# Glycerol-3-phosphate transporter (VC_A0137), Vibrio cholerae

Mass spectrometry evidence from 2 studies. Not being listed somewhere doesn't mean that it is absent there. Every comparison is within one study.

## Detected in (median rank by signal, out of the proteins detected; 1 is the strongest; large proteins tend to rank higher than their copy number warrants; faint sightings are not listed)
* cultured cells: rank 650 of 2200 (1 study)

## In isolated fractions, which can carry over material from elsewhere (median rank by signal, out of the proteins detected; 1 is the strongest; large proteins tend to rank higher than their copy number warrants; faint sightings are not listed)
* cultured cells, membranes: rank 320 of 1700 (1 study)

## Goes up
* Vibrio cholerae cells; luxO and hapR double knockout vs luxO knockout: 1.6× (n=4)

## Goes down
* isolated membrane fraction of Vibrio cholerae N16961 grown in LB broth; rssP::kan mutant vs wild type: 22× (n=2)
* Vibrio cholerae cells; rpoN knockout vs wild type: 2.1× (n=4)
* Vibrio cholerae cells; luxO knockout vs wild type: 1.5× (n=4)
* Vibrio cholerae N16961 cells; hapR complemented vs parent strain: 1.4× (n=4)